**Phenyl sulfate**

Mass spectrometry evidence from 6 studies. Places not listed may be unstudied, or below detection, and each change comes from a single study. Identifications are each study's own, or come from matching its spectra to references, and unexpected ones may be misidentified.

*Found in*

- blood serum (Canis lupus familiaris) — 1 study
- colon (Homo sapiens) — 1 study
- A549 cells (Homo sapiens) — 1 study
- ileal contents (Mus musculus) — 1 study
- liver (Mus musculus) — 1 study
- cerebral cortex (Rattus norvegicus) — 1 study

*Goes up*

- doxycycline (endogenous NRF2 knockdown, full-length NRF2 rescue) vs no doxycycline [human A549 lung cancer cells with doxycycline-inducible NRF2 shRNA and shRNA-resistant full-length NRF2]: 1.7× (n=4)

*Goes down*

- A-485 vs DMSO, both with doxycycline [human A549 lung cancer cells with doxycycline-inducible NRF2 shRNA and luciferase control]: 1.6× (n=4)